== SPAC1071.09c (Uncharacterized J domain-containing protein SPAC1071.09c) in Schizosaccharomyces pombe [Q9UTQ5] ==

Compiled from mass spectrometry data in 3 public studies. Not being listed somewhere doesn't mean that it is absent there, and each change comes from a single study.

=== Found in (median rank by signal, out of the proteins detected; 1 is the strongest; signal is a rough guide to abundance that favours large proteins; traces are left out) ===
cultured cells	no. 2200 of 3600 (1 study)

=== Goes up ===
thiamine (3 h, slp1 repression) vs no thiamine (3 h), in fission yeast p41-nmt1:slp1 cells grown in EMM: 3.7× (n=4)
thiamine (4 h, slp1 repression) vs 0 h, in fission yeast p41-nmt1:slp1 cells grown in EMM: 5.6× (n=4)
thiamine (5 h, slp1 repression) vs 0 h, in fission yeast p41-nmt1:slp1 cells grown in EMM: 6.2× (n=4)
thiamine (6 h, slp1 repression) vs 0 h, in fission yeast p41-nmt1:slp1 cells grown in EMM: 6.1× (n=4)

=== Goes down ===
phosphate starvation for 12 h vs phosphate-replete medium, in culture medium of Schizosaccharomyces pombe cells grown in defined synthetic medium for 12 h: quantified only in phosphate-replete (n=3)